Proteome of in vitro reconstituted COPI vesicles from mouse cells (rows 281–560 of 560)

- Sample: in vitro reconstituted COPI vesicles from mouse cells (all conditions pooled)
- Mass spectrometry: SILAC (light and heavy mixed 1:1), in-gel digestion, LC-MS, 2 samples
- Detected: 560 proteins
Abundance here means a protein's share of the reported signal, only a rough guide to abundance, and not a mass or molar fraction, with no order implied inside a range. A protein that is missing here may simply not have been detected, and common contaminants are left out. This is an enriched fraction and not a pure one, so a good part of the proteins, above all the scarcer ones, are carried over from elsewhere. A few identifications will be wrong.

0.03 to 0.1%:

| Symbol | Accession | Name |
| --- | --- | --- |
| Abcc4 | E9Q236 | ATP-binding cassette sub-family C member 4 |
| Acsl5 | Q8JZR0 | Long-chain-fatty-acid--CoA ligase 5 |
| Aldh3b1 | Q80VQ0 | Aldehyde dehydrogenase family 3 member B1 |
| Anxa1 | P10107 | Annexin A1 |
| Apobr | Q8VBT6 | Apolipoprotein B receptor |
| Arf1/Arf3/Arf5/… | P84078 | ADP-ribosylation factor 1 |
| Arl6ip5 | Q8R5J9 | PRA1 family protein 3 |
| Atp6v1a | P50516 | V-type proton ATPase catalytic subunit A |
| Cdc42 | P60766 | Cell division control protein 42 homolog |
| Chst14 | Q80V53 | Carbohydrate sulfotransferase 14 |
| Clcn3/Clcn4 | P51791 | H(+)/Cl(-) exchange transporter 3 |
| Cltc | Q68FD5 | Clathrin heavy chain 1 |
| Csf1r | P09581 | Macrophage colony-stimulating factor 1 receptor |
| Csgalnact2 | Q8C1F4 | Chondroitin sulfate N-acetylgalactosaminyltransferase 2 |
| Dipk2a | Q3USZ8 | Divergent protein kinase domain 2A |
| Dse | Q8BLI4 | Dermatan-sulfate epimerase |
| Eef1a1/Eef1a2 | P10126 | Elongation factor 1-alpha 1 |
| Entpd7 | Q3TCT4 | Ectonucleoside triphosphate diphosphohydrolase 7 |
| Esyt1 | Q3U7R1 | Extended synaptotagmin-1 |
| Fcgr2 | P08101 | Low affinity immunoglobulin gamma Fc region receptor II |
| Fyb1 | O35601 | FYN-binding protein 1 |
| Gaa | P70699 | Lysosomal alpha-glucosidase |
| Galnt1 | O08912 | Polypeptide N-acetylgalactosaminyltransferase 1 |
| Grn | P28798 | Progranulin |
| H2-Aa | P14438 | H-2 class II histocompatibility antigen, A-U alpha chain |
| Kidins220 | E9Q9B7 | Kinase D-interacting substrate of 220 kDa |
| Lamp1 | P11438 | Lysosome-associated membrane glycoprotein 1 |
| Lrpap1 | P55302 | Alpha-2-macroglobulin receptor-associated protein |
| Ly9 | Q01965 | T-lymphocyte surface antigen Ly-9 |
| Mpeg1 | A1L314 | Macrophage-expressed gene 1 protein |
| Myo1e | E9Q634 | Unconventional myosin-Ie |
| Pacc1 | Q9D771 | Proton-activated chloride channel |
| Pdcd6ip | Q9WU78 | Programmed cell death 6-interacting protein |
| Pgk1 | P09411 | Phosphoglycerate kinase 1 |
| Plxdc1 | Q91ZV7 | Plexin domain-containing protein 1 |
| Rab18 | P35293 | Ras-related protein Rab-18 |
| Rpl8 | P62918 | Large ribosomal subunit protein uL2 |
| Rps18 | P62270 | Small ribosomal subunit protein uS13 |
| Rps25 | P62852 | Small ribosomal subunit protein eS25 |
| Slc35e1 | Q8CD26 | Solute carrier family 35 member E1 |
| Slc38a10 | Q5I012 | Solute carrier family 38 member 10 |
| Slc7a1 | Q09143 | High affinity cationic amino acid transporter 1 |
| Snap23 | O09044 | Synaptosomal-associated protein 23 |
| Snx8 | Q8CFD4 | Sorting nexin-8 |
| Sort1 | Q6PHU5 | Sortilin |
| Srgap2/Srgap1 | Q91Z67 | SLIT-ROBO Rho GTPase-activating protein 2 |
| Stom | P54116 | Stomatin |
| Stx4 | P70452 | Syntaxin-4 |
| Syngr1 | O55100 | Synaptogyrin-1 |
| Tlr2 | Q9QUN7 | Toll-like receptor 2 |
| Tlr7 | P58681 | Toll-like receptor 7 |
| Top2a | Q01320 | DNA topoisomerase 2-alpha |
| Unc93b1 | Q8VCW4 | Protein unc-93 homolog B1 |
| Vamp7 | P70280 | Vesicle-associated membrane protein 7 |
| Vamp8 | O70404 | Vesicle-associated membrane protein 8 |
| Vti1b | O88384 | Vesicle transport through interaction with t-SNAREs homolog 1B |
| Wasf2 | Q8BH43 | Actin-binding protein WASF2 |

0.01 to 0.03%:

| Gene name | Accession | Name |
| --- | --- | --- |
| Abca9 | Q8K449 | ATP-binding cassette sub-family A member 9 |
| Abhd12 | Q99LR1 | Lysophosphatidylserine lipase ABHD12 |
| Adam10 | O35598 | Disintegrin and metalloproteinase domain-containing protein 10 |
| Adam8 | Q05910 | Disintegrin and metalloproteinase domain-containing protein 8 |
| Ahnak2 | F7DBB3 |  |
| Aldoa | P05064 | Fructose-bisphosphate aldolase A |
| Apbb1ip | Q8R5A3 | Amyloid beta A4 precursor protein-binding family B member 1-interacting protein |
| Apmap | Q9D7N9 | Adipocyte plasma membrane-associated protein |
| Atg9a | Q68FE2 | Autophagy-related protein 9A |
| Atp2b3 | Q8C048 | Calcium-transporting ATPase |
| Atp6ap1 | Q9R1Q9 | V-type proton ATPase subunit S1 |
| Atp6v1b2 | P62814 | V-type proton ATPase subunit B, brain isoform |
| B3galnt1 | Q920V1 | UDP-GalNAc:beta-1,3-N-acetylgalactosaminyltransferase 1 |
| B3GNT2 | Q9Z222 | N-acetyllactosaminide beta-1,3-N-acetylglucosaminyltransferase 2 |
| B4galt3 | Q91YY2 | Beta-1,4-galactosyltransferase 3 |
| B4gat1 | Q8BWP8 | Beta-1,4-glucuronyltransferase 1 |
| Bpnt2 | Q80V26 | Golgi-resident adenosine 3',5'-bisphosphate 3'-phosphatase |
| Bst2 | Q8R2Q8 | Bone marrow stromal antigen 2 |
| C1galt1 | Q9JJ06 | Glycoprotein-N-acetylgalactosamine 3-beta-galactosyltransferase 1 |
| C1qb | P14106 | Complement C1q subcomponent subunit B |
| C3ar1 | O09047 | C3a anaphylatoxin chemotactic receptor |
| Calr | P14211 | Calreticulin |
| Capg | P24452 | Macrophage-capping protein |
| Capn5 | O08688 | Calpain-5 |
| Capza2/Capza1 | P47754 | F-actin-capping protein subunit alpha-2 |
| Cd300a | Q6SJQ0 | CMRF35-like molecule 8 |
| Cd63 | P41731 | CD63 antigen |
| Cd84 | Q18PI6 | SLAM family member 5 |
| Cd86 | P42082 | T-lymphocyte activation antigen CD86 |
| Cfl1 | P18760 | Cofilin-1 |
| Ctsz | Q9WUU7 | Cathepsin Z |
| Cyb5a | P56395 | Cytochrome b5 |
| Cyb5b | Q9CQX2 | Cytochrome b5 type B |
| Daglb | Q91WC9 | Diacylglycerol lipase-beta |
| Dsp | E9Q557 | Desmoplakin |
| Eepd1 | Q3TGW2 | Endonuclease/exonuclease/phosphatase family domain-containing protein 1 |
| Endod1 | Q8C522 | Endonuclease domain-containing 1 protein |
| Entpd4 | Q9DBT4 | Ectonucleoside triphosphate diphosphohydrolase 4 |
| Evi2a | P20934 | Protein EVI2A |
| Fam20c | Q5MJS3 | Extracellular serine/threonine protein kinase FAM20C |
| Galnt12 | Q8BGT9 | Polypeptide N-acetylgalactosaminyltransferase 12 |
| Gas7 | Q60780 | Growth arrest-specific protein 7 |
| Gbgt1 | Q8VI38 | Globoside alpha-1,3-N-acetylgalactosaminyltransferase 1 |
| Ggta1 | P23336 | N-acetyllactosaminide alpha-1,3-galactosyltransferase |
| Glce | Q9EPS3 | D-glucuronyl C5-epimerase |
| Gnaq | P21279 | Guanine nucleotide-binding protein G(q) subunit alpha |
| Golt1b | Q9CR60 | Vesicle transport protein GOT1B |
| Gusb | P12265 | Beta-glucuronidase |
| H3-3a/H3c2/H3c1/… | P84244 | Histone H3.3 |
| Hck | P08103 | Tyrosine-protein kinase HCK |
| Hm13 | Q9D8V0 | Signal peptide peptidase |
| Hnrnpf/Hnrnph1/Hnrnph2 | Q9Z2X1 | Heterogeneous nuclear ribonucleoprotein F |
| Hsp90aa1 | P07901 | Heat shock protein HSP 90-alpha |
| Hspd1 | P63038 | 60 kDa heat shock protein, mitochondrial |
| Hyou1 | Q9JKR6 | Hypoxia up-regulated protein 1 |
| Ifitm3/Ifitm2 | Q9CQW9 | Interferon-induced transmembrane protein 3 |
| Irgm1 | Q60766 | Immunity-related GTPase family M protein 1 |
| Jak1 | P52332 | Tyrosine-protein kinase JAK1 |
| Kiaa0319l | Q8K135 | Dyslexia-associated protein KIAA0319-like protein |
| Ldha | P06151 | L-lactate dehydrogenase A chain |
| Lpl | P11152 | Lipoprotein lipase |
| Mfsd5 | Q921Y4 | Molybdate-anion transporter |
| Milr1 | Q3TB92 | Allergin-1 |
| Mmp12 | P34960 | Macrophage metalloelastase |
| Mtss1 | Q8R1S4 | Protein MTSS 1 |
| Myh9 | Q8VDD5 | Myosin-9 |
| Nceh1 | Q8BLF1 | Neutral cholesterol ester hydrolase 1 |
| Ndst2 | P52850 | Bifunctional heparan sulfate N-deacetylase/N-sulfotransferase 2 |
| Nop56 | Q9D6Z1 | Nucleolar protein 56 |
| Npc1 | O35604 | NPC intracellular cholesterol transporter 1 |
| P2rx7 | Q9Z1M0 | P2X purinoceptor 7 |
| P4hb | P09103 | Protein disulfide-isomerase |
| Pgam2/Pgam1 | O70250 | Phosphoglycerate mutase 2 |
| Pira2 | D3Z3W9 | Paired-Ig-like receptor A2 |
| Ptprj | Q64455 | Receptor-type tyrosine-protein phosphatase eta |
| Pvr | Q8K094 | Poliovirus receptor |
| Rab31/Rab22a | Q921E2 | Ras-related protein Rab-31 |
| Rab5a | Q9CQD1 | Ras-related protein Rab-5A |
| Rab5b | P61021 | Ras-related protein Rab-5B |
| Rab8b | P61028 | Ras-related protein Rab-8B |
| Rabac1 | Q9Z0S9 | Prenylated Rab acceptor protein 1 |
| Rap2b/Rap2a/Rap2c | P61226 | Ras-related protein Rap-2b |
| Retreg1 | Q8VE91 | Reticulophagy regulator 1 |
| Retreg3 | Q9CQV4 | Reticulophagy regulator 3 |
| Rhoa/Rhoc/Rhob | Q9QUI0 | Transforming protein RhoA |
| Rnft1 | Q9DCN7 | E3 ubiquitin-protein ligase RNFT1 |
| Rpl11 | Q9CXW4 | Large ribosomal subunit protein uL5 |
| Rpl13 | P47963 | Large ribosomal subunit protein eL13 |
| Rpl19 | P84099 | Large ribosomal subunit protein eL19 |
| Rpl27 | P61358 | Large ribosomal subunit protein eL27 |
| Rpl29 | P47915 | Large ribosomal subunit protein eL29 |
| Rps16 | P14131 | Small ribosomal subunit protein uS9 |
| Rps3 | P62908 | Small ribosomal subunit protein uS3 |
| Rps3a | P97351 | Small ribosomal subunit protein eS1 |
| Rps5 | P97461 | Small ribosomal subunit protein uS7 |
| Rps6 | P62754 | Small ribosomal subunit protein eS6 |
| Rps8 | P62242 | Small ribosomal subunit protein eS8 |
| Rrbp1 | Q99PL5 | Ribosome-binding protein 1 |
| S100a10 | P08207 | Protein S100-A10 |
| Sacm1l | Q9EP69 | Phosphatidylinositol-3-phosphatase SAC1 |
| Scarb1 | Q61009 | Scavenger receptor class B member 1 |
| Sdcbp | O08992 | Syntenin-1 |
| Serinc1 | Q9QZI8 | Serine incorporator 1 |
| Sf3b3 | Q921M3 | Splicing factor 3B subunit 3 |
| Slc12a6 | Q924N4 | Solute carrier family 12 member 6 |
| Slc30a6 | Q8BJM5 | Zinc transporter 6 |
| Slc30a7 | Q9JKN1 | Zinc transporter 7 |
| Slc35a1 | Q61420 | CMP-sialic acid transporter |
| Slc38a1 | Q8K2P7 | Sodium-coupled neutral amino acid symporter 1 |
| Slc44a2 | Q8BY89 | Choline transporter-like protein 2 |
| Slc4a7 | Q8BTY2 | Sodium bicarbonate cotransporter 3 |
| Slc9a8 | Q8R4D1 | Sodium/hydrogen exchanger 8 |
| Spp1 | P10923 | Osteopontin |
| St3gal5 | O88829 | Lactosylceramide alpha-2,3-sialyltransferase |
| St8sia4 | Q64692 | CMP-N-acetylneuraminate-poly-alpha-2,8-sialyltransferase |
| Stt3a | P46978 | Dolichyl-diphosphooligosaccharide--protein glycosyltransferase subunit STT3A |
| Stx5 | Q8K1E0 | Syntaxin-5 |
| Stx8 | O88983 | Syntaxin-8 |
| Stxbp2 | Q64324 | Syntaxin-binding protein 2 |
| Tgoln1/Tgoln2 | Q62313 | Trans-Golgi network integral membrane protein 1 |
| Tmed1 | Q3V009 | Transmembrane emp24 domain-containing protein 1 |
| Tmem115 | Q9WUH1 | Transmembrane protein 115 |
| Tmem168 | Q91VX9 | Transmembrane protein 168 |
| Tmem181a | Q3U3W2 | Transmembrane protein 181A |
| Tmem219 | Q9D123 | Insulin-like growth factor-binding protein 3 receptor |
| Tmem9b | Q9JJR8 | Transmembrane protein 9B |
| Tpi1 | P17751 | Triosephosphate isomerase |
| Ubiad1 | Q9DC60 | UbiA prenyltransferase domain-containing protein 1 |
| Ugcg | O88693 | Ceramide glucosyltransferase |
| Xylt1 | Q811B1 | Xylosyltransferase 1 |
| Yipf1 | Q91VU1 | Protein YIPF1 |
| Yipf5 | Q9EQQ2 | Protein YIPF5 |
| Yipf6 | Q8BR70 | Protein YIPF6 |
| Ywhaz | P63101 | 14-3-3 protein zeta/delta |
| Zdhhc17 | Q80TN5 | Palmitoyltransferase ZDHHC17 |
| Zfpl1 | Q9DB43 | Zinc finger protein-like 1 |

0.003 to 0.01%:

| Gene name | Protein id | Description |
| --- | --- | --- |
| Abhd14a | Q922Q6 | Protein ABHD14A |
| Actn1/Actn4 | Q7TPR4 | Alpha-actinin-1 |
| Adam9 | Q61072 | Disintegrin and metalloproteinase domain-containing protein 9 |
| Akr1a1 | Q9JII6 | Aldo-keto reductase family 1 member A1 |
| Arfrp1 | Q8BXL7 | ADP-ribosylation factor-related protein 1 |
| Asph | Q8BSY0 | Aspartyl/asparaginyl beta-hydroxylase |
| Atp6ap2 | Q9CYN9 | Renin receptor |
| B3galt6 | Q91Z92 | Beta-1,3-galactosyltransferase 6 |
| B3gat3 | P58158 | Galactosylgalactosylxylosylprotein 3-beta-glucuronosyltransferase 3 |
| Cadm1 | Q8R5M8 | Cell adhesion molecule 1 |
| Cant1 | Q8VCF1 | Soluble calcium-activated nucleotidase 1 |
| Chpf2 | Q3UU43 | Hexosyltransferase |
| Cyb5r3 | Q9DCN2 | NADH-cytochrome b5 reductase 3 |
| Cyfip2 | Q5SQX6 | Cytoplasmic FMR1-interacting protein 2 |
| Dab2 | P98078 | Disabled homolog 2 |
| Ddost | O54734 | Dolichyl-diphosphooligosaccharide--protein glycosyltransferase 48 kDa subunit |
| Ehd1 | Q9WVK4 | EH domain-containing protein 1 |
| Ehd4 | Q9EQP2 | EH domain-containing protein 4 |
| Entpd1 | P55772 | Ectonucleoside triphosphate diphosphohydrolase 1 |
| Ezr | P26040 | Ezrin |
| Fam3a | Q9D8T0 | Protein FAM3A |
| Fkrp | Q8CG64 | Ribitol 5-phosphate transferase FKRP |
| Fmnl1/Fmnl2 | Q9JL26 | Formin-like protein 1 |
| Galnt10 | Q6P9S7 | Polypeptide N-acetylgalactosaminyltransferase 10 |
| Gcnt1 | Q09324 | Beta-1,3-galactosyl-O-glycosyl-glycoprotein beta-1,6-N-acetylglucosaminyltransferase |
| Gdi2/Gdi1 | Q61598 | Rab GDP dissociation inhibitor beta |
| Got2 | P05202 | Aspartate aminotransferase, mitochondrial |
| Gsn | P13020 | Gelsolin |
| Gxylt1 | Q3UHH8 | Glucoside xylosyltransferase 1 |
| Hgsnat | Q3UDW8 | Heparan-alpha-glucosaminide N-acetyltransferase |
| Hnrnpc | Q9Z204 | Heterogeneous nuclear ribonucleoproteins C1/C2 |
| Hnrnpm | Q9D0E1 | Heterogeneous nuclear ribonucleoprotein M |
| Il2rg | P34902 | Cytokine receptor common subunit gamma |
| Kdelr1/Kdelr2 | Q99JH8 | ER lumen protein-retaining receptor 1 |
| Large1/Large2 | Q9Z1M7 | Xylosyl- and glucuronyltransferase LARGE1 |
| Lrrc59 | Q922Q8 | Leucine-rich repeat-containing protein 59 |
| Map4k4 | B7ZNR9 | Mitogen-activated protein kinase kinase kinase kinase 4 |
| Mgat4a | Q812G0 | Alpha-1,3-mannosyl-glycoprotein 4-beta-N-acetylglucosaminyltransferase A |
| Myo1f | P70248 | Unconventional myosin-If |
| Napa | Q9DB05 | Alpha-soluble NSF attachment protein |
| Niban1 | Q3UW53 | Protein Niban 1 |
| Niban2 | Q8R1F1 | Protein Niban 2 |
| Nras/Kras | P08556 | GTPase NRas |
| Nrp2 | O35375 | Neuropilin-2 |
| Nsdhl | Q9R1J0 | Sterol-4-alpha-carboxylate 3-dehydrogenase, decarboxylating |
| Pfn1 | P62962 | Profilin-1 |
| Pgrmc2 | Q80UU9 | Membrane-associated progesterone receptor component 2 |
| Pi4k2b | Q8CBQ5 | Phosphatidylinositol 4-kinase type 2-beta |
| Pigs | Q6PD26 | GPI-anchor transamidase component PIGS |
| Pomgnt1 | Q91X88 | Protein O-linked-mannose beta-1,2-N-acetylglucosaminyltransferase 1 |
| Ptgs1 | P22437 | Prostaglandin G/H synthase 1 |
| Ptk2b | Q9QVP9 | Protein-tyrosine kinase 2-beta |
| Rasa3 | Q60790 | Ras GTPase-activating protein 3 |
| Rdx | P26043 | Radixin |
| Rhog | P84096 | Rho-related GTP-binding protein RhoG |
| Rnf149 | Q3U2C5 | E3 ubiquitin-protein ligase RNF149 |
| Rp2 | Q9EPK2 | Protein XRP2 |
| Rpl24 | Q8BP67 | Large ribosomal subunit protein eL24 |
| Rps2 | P25444 | Small ribosomal subunit protein uS5 |
| Scrib | Q80U72 | Protein scribble homolog |
| Slc12a9 | Q99MR3 | Solute carrier family 12 member 9 |
| Slc23a2 | Q9EPR4 | Solute carrier family 23 member 2 |
| Slc25a5/Slc25a4/Slc25a31 | P51881 | ADP/ATP translocase 2 |
| Slc35c1 | Q8BLX4 | GDP-fucose transporter 1 |
| Slc44a1 | Q6X893 | Choline transporter-like protein 1 |
| Slc5a3 | Q9JKZ2 | Sodium/myo-inositol cotransporter |
| Ssb | P32067 | Lupus La protein homolog |
| Sting1 | Q3TBT3 | Stimulator of interferon genes protein |
| Stx16 | Q8BVI5 | Syntaxin-16 |
| Stx6 | Q9JKK1 | Syntaxin-6 |
| Tmem30a | Q8VEK0 | Cell cycle control protein 50A |
| Tmem87b | Q8BKU8 | Transmembrane protein 87B |
| Tpst2 | O88856 | Protein-tyrosine sulfotransferase 2 |
| Uxs1 | Q91XL3 | UDP-glucuronic acid decarboxylase 1 |
| Vdac2 | Q60930 | Non-selective voltage-gated ion channel VDAC2 |
| Vsir | Q9D659 | V-type immunoglobulin domain-containing suppressor of T-cell activation |
| Vti1a | O89116 | Vesicle transport through interaction with t-SNAREs homolog 1A |
| Zdhhc21 | Q9D270 | Palmitoyltransferase ZDHHC21 |

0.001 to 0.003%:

| Gene name | Accession | Protein name |
| --- | --- | --- |
| Aaas | P58742 | Aladin |
| Adam17 | Q9Z0F8 | Disintegrin and metalloproteinase domain-containing protein 17 |
| Chst12 | Q99LL3 | Carbohydrate sulfotransferase 12 |
| Chst3 | O88199 | Carbohydrate sulfotransferase 3 |
| Mgl2 | Q8JZN1 | Macrophage galactose N-acetyl-galactosamine specific lectin 2 |
| Rab4b/Rab4a | Q91ZR1 | Ras-related protein Rab-4B |
| Rpl35a | O55142 | Large ribosomal subunit protein eL33 |
| Rras/Rras2 | P10833 | Ras-related protein R-Ras |
| Slc6a9 | P28571 | Sodium- and chloride-dependent glycine transporter 1 |